## GDPDL1 – Glycerophosphodiester phosphodiesterase GDPDL1, Arabidopsis thaliana [Q7Y208]

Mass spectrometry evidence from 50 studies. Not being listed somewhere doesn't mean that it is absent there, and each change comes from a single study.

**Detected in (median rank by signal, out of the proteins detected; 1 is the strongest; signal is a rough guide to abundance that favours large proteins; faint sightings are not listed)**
- leaf epidermis  #160 of 3700 (1 study)
- leaf epidermis (Arabidopsis thaliana with Fusarium graminearum)  #170 of 3600 (1 study)
- rosette  #290 of 2500 (5 studies, 250 to 870)
- whole plant  #470 of 4800 (4 studies, 170 to 1700)
- leaf  #400 of 2500 (15 studies, middle half 230 to 500)
- shoot  #870 of 4800 (4 studies, 570 to 3600)
- seedling  #1300 of 4500 (12 studies, middle half 950 to 1700)
- seedling (Arabidopsis thaliana with Actinacidiphila cocklensis)  #970 of 2400 (1 study)
- seedling (Arabidopsis thaliana with Actinacidiphila bryophytorum)  #1200 of 2400 (1 study)

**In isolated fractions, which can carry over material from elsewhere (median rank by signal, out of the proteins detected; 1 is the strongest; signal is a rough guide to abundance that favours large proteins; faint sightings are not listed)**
- leaf apoplast, apoplastic fluid (Arabidopsis thaliana with Albugo laibachii)  #87 of 2000 (1 study)
- leaf, membranes  #97 of 2000 (2 studies, 48 to 150)
- leaf apoplast, apoplastic fluid (Arabidopsis thaliana with Albugo candida)  #120 of 2000 (1 study)
- leaf, apoplastic fluid  #110 of 1300 (1 study)
- leaf apoplast, apoplastic fluid  #170 of 1400 (2 studies, 84 to 260)
- leaf, Golgi apparatus  #130 of 730 (1 study)
- leaf, soluble fraction  #340 of 2000 (2 studies, 190 to 480)
- leaf, cell wall  #370 of 2300 (1 study)
- chloroplasts  #830 of 3700 (1 study)

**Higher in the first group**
- cold acclimation vs non-acclimated, in apoplastic cell wall-associated proteins extracted with CaCl2 from rosettes of Arabidopsis thaliana accession Col-0: 1.7x (n=4)
- 48 h white light vs 0 h (etiolated), in whole seedlings of Arabidopsis thaliana Col-0 grown 3 days in the dark: 6.6x (n=3)
- 72 h white light vs 0 h (etiolated), in whole seedlings of Arabidopsis thaliana Col-0 grown 3 days in the dark: 11x (n=3)
- 96 h white light vs 0 h (etiolated), in whole seedlings of Arabidopsis thaliana Col-0 grown 3 days in the dark: 12x (n=3)
- snap33-1 mutant vs wild type, in 12-day-old Arabidopsis thaliana seedlings: 1.9x (n=3)

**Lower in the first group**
- imbibed (48 h) vs after-ripened seeds, monosomal fraction, in seeds of Arabidopsis thaliana accession Cvi-0: quantified only in Cvi AR mono (n=3)
- chs5 mutant vs Col-0 wild type, both mock-inoculated, in axenic Arabidopsis thaliana seedlings grown in vitro for 24 days: 1.7x (n=3)
- lincomycin vs untreated, in Col-0, in 6-day-old Arabidopsis thaliana Col-0 seedlings: 2.4x (n=3)